# Homo sapiens UDP-glucose 4-epimerase (GALE) (entries 1 to 268 of 804)

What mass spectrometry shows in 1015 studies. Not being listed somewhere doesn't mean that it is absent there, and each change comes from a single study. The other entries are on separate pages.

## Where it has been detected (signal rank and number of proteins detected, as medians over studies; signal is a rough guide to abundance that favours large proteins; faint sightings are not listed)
- SK-MEL-2 cells; rank 350 of 6600 (1 study)
- KM12SM cells; rank 390 of 6700 (1 study)
- articular chondrocytes; rank 470 of 7200 (1 study)
- KM12C cells; rank 510 of 6800 (1 study)
- intestinal epithelial cell monolayers; rank 470 of 5500 (1 study)
- cartilage chondrocytes; rank 350 of 3100 (1 study)
- jejunal enteroids; rank 540 of 6700 (1 study)
- jejunal mucosa; rank 580 of 6400 (1 study)
- microglia; rank 620 of 7200 (1 study)
- hepatocytes; rank 470 of 3500 (7 studies, 450 to 1200)
- choroid plexus organoids; rank 650 of 6300 (1 study)
- colorectal adenoma; rank 600 of 5200 (2 studies, 400 to 790)
- SW1463 cells; rank 780 of 8600 (1 study)
- H460 cells; rank 690 of 6500 (1 study)
- placenta barrier model; rank 720 of 7000 (1 study)
- primary hepatocytes; rank 620 of 4900 (3 studies, 540 to 930)
- SCaBER cells; rank 660 of 5400 (1 study)
- ABC-1 cells; rank 540 of 3300 (1 study)
- 1321N1 cells; rank 980 of 11000 (1 study)
- liver metastasis; rank 800 of 7000 (1 study)
- JHOC-5 cells; rank 790 of 6900 (2 studies, 560 to 1000)
- VL-17A cells; rank 750 of 6100 (1 study)
- intestinal organoid monolayers (Homo sapiens with microbial community); rank 770 of 6300 (1 study)
- drain fluid; rank 380 of 1500 (1 study)
- jejunal enterocytes; rank 770 of 6200 (1 study)
- gastric tumor tissue; rank 380 of 1500 (1 study)
- enteroids; rank 800 of 6300 (1 study)
- skin organoid epidermis; rank 870 of 7100 (1 study)
- SiHa cells (Homo sapiens with Human papillomavirus type 16); rank 650 of 3900 (1 study)
- kidney tubulointerstitium; rank 890 of 6800 (1 study)
- patient-derived tumoroids; rank 890 of 6600 (1 study)
- NUGC cells; rank 520 of 2200 (1 study)
- iPSC-derived microglia; rank 800 of 4800 (4 studies, 480 to 1800)
- NCI-H2030 cells; rank 860 of 5600 (2 studies, 680 to 1000)
- GAMG cells; rank 970 of 7000 (2 studies, 520 to 1400)
- HepAD38 cells; rank 770 of 4400 (1 study)
- colorectal cancer organoids; rank 920 of 6200 (3 studies, 760 to 1300)
- low-grade serous ovarian cancer cells; rank 680 of 3400 (1 study)
- retinal pigment epithelium; rank 990 of 7100 (1 study)
- ocular surface; rank 470 of 1600 (1 study)
- liver; rank 810 of 4700 (20 studies, middle half 630 to 960)
- iPSC-derived endothelial cells; rank 980 of 6700 (1 study)
- tear fluid; rank 620 of 2700 (6 studies, 270 to 1200)
- hepatocyte spheroids; rank 680 of 3200 (3 studies, 670 to 1200)
- epithelial cells; rank 640 of 2900 (1 study)
- cartilage; rank 300 of 620 (1 study)
- amnion; rank 580 of 2100 (1 study)
- WM239A cells; rank 1100 of 7200 (1 study)
- BxPC-3 cells; rank 720 of 3300 (3 studies, 720 to 970)
- iPSC-derived myoblasts; rank 960 of 5700 (1 study)
- HPAF-II cells; rank 790 of 3800 (2 studies, 730 to 850)
- WM-266-4 cells; rank 640 of 2500 (1 study)
- RMG-1 cells; rank 660 of 2500 (1 study)
- H4 cells; rank 940 of 5100 (1 study)
- LS180 cells; rank 1400 of 11000 (1 study)
- bronchoalveolar lavage fluid; rank 750 of 3200 (2 studies, 510 to 990)
- nasal secretions; rank 500 of 1400 (1 study)
- colon goblet cells; rank 1100 of 6800 (1 study)
- lens; rank 400 of 880 (2 studies, 360 to 430)
- U2OS cells; rank 970 of 5200 (18 studies, middle half 680 to 1400)
- H441 cells; rank 1200 of 7700 (2 studies, 1100 to 1300)
- colon organoids; rank 790 of 3300 (3 studies, 790 to 1200)
- LS1034 cells; rank 1200 of 7900 (1 study)
- SNU-C5 cells (Homo sapiens with Escherichia coli); rank 1300 of 9100 (1 study)
- HT-1080 cells; rank 980 of 5000 (5 studies, 890 to 1400)
- gastric cancer cell lines; rank 1200 of 7500 (1 study)
- limbal epithelial stem cells; rank 900 of 4100 (1 study)
- trophectoderm-like cells; rank 1300 of 8600 (1 study)
- organotypic epidermis; rank 1200 of 6700 (1 study)
- Caco-2 cells; rank 1000 of 4900 (6 studies, 210 to 1600)
- AsPC-1 cells; rank 920 of 4000 (3 studies, 440 to 1200)
- Calu-3 cells (Homo sapiens with Severe acute respiratory syndrome coronavirus 2); rank 1300 of 7400 (4 studies, 960 to 3000)
- A431 cells; rank 1300 of 7900 (3 studies, 780 to 2800)
- ES-2 cells; rank 1000 of 4800 (1 study)
- upper respiratory tract swabs (Homo sapiens with Severe acute respiratory syndrome coronavirus 2); rank 510 of 1200 (1 study)
- brain endothelial cells; rank 1400 of 8500 (1 study)
- kidney endothelial cells; rank 1400 of 8500 (1 study)
- metastatic tumor; rank 680 of 2100 (1 study)
- mature monocyte-derived dendritic cells (Homo sapiens with human herpesvirus 2); rank 930 of 3800 (1 study)
- colorectal tumor; rank 950 of 4000 (5 studies, 760 to 2000)
- giant cell tumor of bone cells; rank 1300 of 7000 (1 study)
- colon mucosa; rank 920 of 3700 (4 studies, 820 to 1300)
- iPSC-derived macrophages; rank 1000 of 4500 (4 studies, 820 to 2600)
- OECM-1 cells; rank 1200 of 6700 (1 study)
- MD55A3 cells; rank 1300 of 7700 (1 study)
- cardiac endothelial cells; rank 1400 of 8400 (1 study)
- colon; rank 1000 of 4400 (7 studies, 710 to 1600)
- QH cells; rank 910 of 3500 (1 study)
- SK-OV-3 cells; rank 1000 of 4400 (4 studies, 580 to 2200)
- SNU-C5 cells; rank 1400 of 8000 (1 study)
- C3A cells; rank 920 of 3400 (1 study)
- lung endothelial cells; rank 1400 of 8500 (1 study)
- blood outgrowth endothelial cells; rank 1400 of 8300 (1 study)
- Panc-1 cells; rank 1200 of 5600 (8 studies, middle half 1000 to 1400)
- OE19 cells; rank 900 of 3200 (1 study)
- luminal progenitor cells; rank 1200 of 5800 (1 study)
- HEL92.1.7 cells; rank 1200 of 5800 (1 study)
- pancreatic tumor epithelium; rank 900 of 3200 (1 study)
- kidney tubular epithelial cells; rank 1500 of 9200 (1 study)
- BLM cells; rank 1400 of 7700 (1 study)
- RPTEC/TERT1 cells; rank 940 of 3300 (2 studies, 900 to 980)
- SK-MEL-28 cells; rank 1400 of 7000 (2 studies, 1100 to 1700)
- UMRC-2 cells; rank 800 of 2400 (1 study)
- epidermal keratinocytes; rank 590 of 1300 (1 study)
- A375 cells; rank 1200 of 5800 (15 studies, middle half 940 to 1800)
- kidney cortex; rank 1100 of 4600 (2 studies, 800 to 1500)
- N/TERT keratinocytes; rank 1100 of 4700 (1 study)
- TT cells; rank 1500 of 8100 (1 study)
- MDA-MB-415 cells; rank 1100 of 4000 (1 study)
- EBC-1 cells; rank 1200 of 5000 (2 studies, 830 to 1500)
- monocyte-derived macrophages; rank 1300 of 5700 (5 studies, 900 to 2000)
- CFPAC-1 cells; rank 790 of 2200 (2 studies, 700 to 870)
- RERF-LC-KJ cells; rank 960 of 3300 (1 study)
- iPSC-derived cardiomyocytes; rank 1300 of 6100 (6 studies, 840 to 2700)
- epidermis of skin equivalent; rank 1000 of 3700 (1 study)
- esophagus; rank 990 of 3400 (5 studies, 790 to 1300)
- HBEC3-KT cells; rank 1200 of 4600 (1 study)
- SW480 cells; rank 1400 of 6700 (8 studies, middle half 1200 to 1700)
- RPE1 cells; rank 1100 of 3800 (4 studies, 910 to 1400)
- pancreas; rank 1400 of 6300 (2 studies, 690 to 2000)
- DAOY cells; rank 1300 of 5900 (2 studies, 850 to 1800)
- Capan-2 cells; rank 850 of 2400 (3 studies, 460 to 890)
- HepG2 cells; rank 1400 of 6200 (19 studies, middle half 1200 to 1900)
- inner limiting membrane; rank 450 of 670 (1 study)
- nasal epithelium ALI culture (Homo sapiens with Severe acute respiratory syndrome coronavirus 2); rank 1100 of 4300 (1 study)
- circulating osteoprogenitor cells; rank 930 of 2900 (1 study)
- nasal epithelium ALI culture; rank 1100 of 4300 (1 study)
- pancreatic duct-like organoids; rank 1200 of 5200 (2 studies, 1200 to 1300)
- transplanted colon organoids; rank 1200 of 4700 (1 study)
- MEG-01 cells; rank 1500 of 7300 (2 studies, 1400 to 1600)
- cardiac microtissue; rank 1000 of 3300 (1 study)
- LNCaP cells; rank 1400 of 6300 (5 studies, 1300 to 2300)
- UPMM2 cells; rank 950 of 3000 (1 study)
- pancreatic tumor; rank 1200 of 5100 (4 studies, 1100 to 1800)
- DU145 cells; rank 1400 of 6200 (2 studies, 950 to 1800)
- endothelial colony forming cells; rank 1600 of 8300 (1 study)
- K562 cells; rank 1400 of 5900 (24 studies, middle half 1100 to 1700)
- bronchial epithelial cells (Homo sapiens with Severe acute respiratory syndrome coronavirus 2); rank 1300 of 5400 (1 study)
- liver endothelial cells; rank 1600 of 8400 (1 study)
- bronchial epithelial cells (Homo sapiens with Severe acute respiratory syndrome-related coronavirus); rank 1300 of 5400 (1 study)
- EGI-1 cells; rank 1400 of 5800 (1 study)
- NCI-H1568 cells; rank 1500 of 7200 (1 study)
- Patu-T cells; rank 940 of 2800 (1 study)
- gastric tumor stroma; rank 700 of 1500 (1 study)
- podocytes; rank 940 of 2700 (2 studies, 920 to 950)
- kidney; rank 1000 of 3200 (7 studies, 620 to 1700)
- lung tumor; rank 1300 of 4700 (5 studies, 810 to 1700)
- NCI-H838 cells; rank 1000 of 3100 (1 study)
- ovarian tumor; rank 1600 of 7300 (3 studies, 1400 to 2200)
- hTERT RPE-1 cells; rank 1500 of 7100 (3 studies, 1500 to 2100)
- pancreatic cancer cell lines; rank 1100 of 3500 (1 study)
- mammary epithelial and breast cancer cell lines; rank 1200 of 4300 (1 study)
- KURAMOCHI cells; rank 1300 of 5100 (1 study)
- HT-29 cells; rank 1600 of 7100 (6 studies, 1200 to 3000)
- 3D intestinal model (Homo sapiens with Entamoeba histolytica); rank 650 of 1200 (1 study)
- RCC4 cells; rank 1500 of 6300 (1 study)
- umbilical vein endothelial cells; rank 1400 of 5400 (5 studies, 700 to 2200)
- exocrine pancreas parenchyma; rank 920 of 2500 (1 study)
- MelJuSo cells; rank 1300 of 5000 (2 studies, 1200 to 1400)
- MDA-MB-468 cells; rank 1400 of 5600 (5 studies, 1000 to 1900)
- trophoblast stem cells; rank 1400 of 5200 (2 studies, 1200 to 1500)
- A549-hACE2 cells (Homo sapiens with Severe acute respiratory syndrome coronavirus 2); rank 1500 of 6700 (1 study)
- MKN cells; rank 880 of 2200 (1 study)
- keratinocytes; rank 1200 of 4200 (5 studies, 770 to 2900)
- alveolar type 2 epithelial cells; rank 960 of 2600 (1 study)
- visceral adipose tissue; rank 890 of 2300 (1 study)
- pancreatic stroma; rank 840 of 2000 (1 study)
- prostate cancer organoids; rank 1600 of 7100 (1 study)
- Calu-3 cells; rank 1600 of 7400 (2 studies, 1000 to 2300)
- macrophages; rank 1100 of 3600 (2 studies, 820 to 1500)
- amniotic fluid cells; rank 900 of 2200 (2 studies, 810 to 990)
- PSN1 cells; rank 1800 of 8900 (1 study)
- ACHN cells; rank 1100 of 3400 (1 study)
- T47D cells; rank 1200 of 4200 (8 studies, middle half 1200 to 1800)
- BJ-5ta cells; rank 1600 of 6400 (1 study)
- liver spheroids; rank 1500 of 5900 (1 study)
- Hep3B2.1-7 cells; rank 1600 of 6600 (1 study)
- liver microtissues; rank 700 of 1300 (1 study)
- renal proximal tubular epithelial cells; rank 1700 of 7500 (1 study)
- Ishikawa cells; rank 1400 of 5400 (2 studies, 660 to 2200)
- colon cancer cells; rank 1500 of 6100 (1 study)
- GP2d cells; rank 1500 of 6200 (1 study)
- U1 cells (Homo sapiens with Human immunodeficiency virus 1); rank 1600 of 6400 (1 study)
- ovarian carcinoma; rank 1300 of 4400 (1 study)
- renal proximal tubular epithelial cells (Homo sapiens with BK polyomavirus); rank 1700 of 7500 (1 study)
- MCF7 and T47D cells; rank 1700 of 7400 (1 study)
- HUVEC; rank 1600 of 6300 (6 studies, 1100 to 2700)
- lymph node; rank 890 of 2000 (1 study)
- mesangial cells; rank 1600 of 6800 (1 study)
- SKOV3-IP1 cells; rank 1600 of 6300 (1 study)
- OE33 cells; rank 1400 of 4600 (2 studies, 1300 to 1500)
- HCT116 cells; rank 1500 of 5400 (32 studies, middle half 1100 to 1600)
- stem cell-derived cardiomyocyte aggregates; rank 1300 of 4000 (1 study)
- EA.hy926 cells; rank 1800 of 7900 (2 studies, 970 to 2600)
- HPNE cells; rank 1400 of 4900 (1 study)
- urothelial tumor cells; rank 1200 of 3700 (1 study)
- Caco-2 cells (Homo sapiens with Severe acute respiratory syndrome coronavirus 2); rank 1400 of 5100 (4 studies, 1200 to 2600)
- urothelial tumoroids; rank 1300 of 3800 (1 study)
- semen; rank 860 of 1800 (1 study)
- A375R cells; rank 1500 of 5600 (1 study)
- rectal cancer; rank 1300 of 4000 (1 study)
- RKO cells; rank 1600 of 5900 (7 studies, 920 to 3900)
- UPMM3 cells; rank 1200 of 3200 (1 study)
- A549-hACE2 cells; rank 1700 of 6700 (1 study)
- LPS141 cells; rank 1700 of 6600 (1 study)
- A549 cells (Homo sapiens with Influenza B virus); rank 1500 of 5300 (1 study)
- HaCaT cells; rank 1300 of 3900 (7 studies, 660 to 2400)
- thyroid; rank 910 of 1900 (1 study)
- HEL cells; rank 1500 of 5500 (1 study)
- 451Lu cells; rank 1300 of 4000 (1 study)
- U-87 MG cells; rank 1500 of 5200 (4 studies, 1400 to 2000)
- KM12 cells; rank 1600 of 5500 (2 studies, 1200 to 1900)
- aortic endothelial cells; rank 1600 of 6100 (2 studies, 1500 to 1800)
- sperm; rank 1400 of 4500 (6 studies, 21 to 2700)
- MDA-MB-231 cells; rank 1500 of 4800 (32 studies, middle half 1200 to 1800)
- KM12L4a cells; rank 1600 of 5600 (1 study)
- ovarian clear cell carcinoma cells; rank 1700 of 6100 (1 study)
- dermal lymphatic endothelial cells; rank 1400 of 4600 (1 study)
- lung; rank 1500 of 4700 (7 studies, 1400 to 2000)
- urothelial cells; rank 1900 of 7500 (1 study)
- PC-3 cells; rank 1700 of 5800 (10 studies, middle half 1400 to 1900)
- urothelial cells (Homo sapiens with BK polyomavirus); rank 1900 of 7500 (1 study)
- HepaRG cells; rank 1000 of 2200 (3 studies, 700 to 1300)
- Huh7 cells (Homo sapiens with SARS coronavirus); rank 1800 of 6500 (1 study)
- ovary; rank 1000 of 2300 (1 study)
- 92-1 cells; rank 1200 of 2900 (1 study)
- BT-20 cells; rank 1700 of 6000 (2 studies, 1000 to 2400)
- JSQ-3 cells; rank 1300 of 3300 (1 study)
- SK-MEL-239 cells; rank 1500 of 4700 (1 study)
- ARPE-19 cells; rank 1800 of 6600 (2 studies, 1400 to 2200)
- ileum; rank 1300 of 3500 (1 study)
- SW1990 cells; rank 1900 of 7000 (1 study)
- stem cell-derived islets; rank 1500 of 4700 (1 study)
- low-grade serous ovarian carcinoma cell lines; rank 1700 of 5500 (1 study)
- LN-18 cells; rank 1100 of 2300 (1 study)
- tear fluid and conjunctival cells; rank 750 of 1100 (1 study)
- Caki-1 cells; rank 1100 of 2200 (3 studies, 790 to 1400)
- lymphoma cell lines; rank 2200 of 9100 (1 study)
- bone marrow mesenchymal stem cells; rank 1700 of 5500 (2 studies, 820 to 2600)
- prostate tumor orthograft (Homo sapiens with Mus musculus); rank 1200 of 3000 (1 study)
- H226 cells; rank 1300 of 3100 (1 study)
- NCI-H1975 cells; rank 1700 of 5500 (2 studies, 1100 to 2300)
- BT-474 cells; rank 1800 of 5800 (4 studies, 960 to 2600)
- monocyte-derived mature dendritic cells (Homo sapiens with Human alphaherpesvirus 2); rank 1500 of 3900 (1 study)
- HK-2 cells (Homo sapiens with Severe acute respiratory syndrome coronavirus 2); rank 1500 of 4300 (1 study)
- Burkitt lymphoma tumor; rank 1600 of 4900 (1 study)
- pancreatic ductal adenocarcinoma cells; rank 890 of 1400 (1 study)
- blood; rank 1400 of 3400 (1 study)
- skin-derived mast cells; rank 1500 of 4100 (1 study)
- MFM223 and MDA-MB-231 cells; rank 2000 of 6900 (1 study)
- monocyte-derived mature dendritic cells; rank 1500 of 3900 (1 study)
- endothelial cells; rank 1600 of 4300 (1 study)
- hESC-derived organoids; rank 2000 of 7200 (1 study)
- SCC61 cells; rank 1400 of 3300 (1 study)
- thyroid gland; rank 1500 of 4100 (2 studies, 1400 to 1600)
- bile; rank 1100 of 2000 (2 studies, 930 to 1200)
- IMR-90 cells; rank 2100 of 7500 (1 study)
- LGG275 astrocytoma cells; rank 1800 of 5300 (1 study)
- U251 cells; rank 2000 of 6600 (2 studies, 1700 to 2200)
- SQ20B cells; rank 1400 of 3200 (1 study)
- SaOS-2 cells; rank 2000 of 7000 (1 study)
- MCF10A cells; rank 1800 of 5600 (9 studies, middle half 1200 to 2100)
- fibroblasts (Homo sapiens with human cytomegalovirus); rank 2000 of 6600 (1 study)
- MOLT-16 cells; rank 1400 of 3400 (1 study)
- HCC1937 cells; rank 1600 of 4100 (1 study)
- IGROV1 cells; rank 1800 of 5200 (1 study)
- cytotrophoblast progenitor cells; rank 1300 of 2900 (1 study)
- colon submucosa/wall; rank 1300 of 3000 (1 study)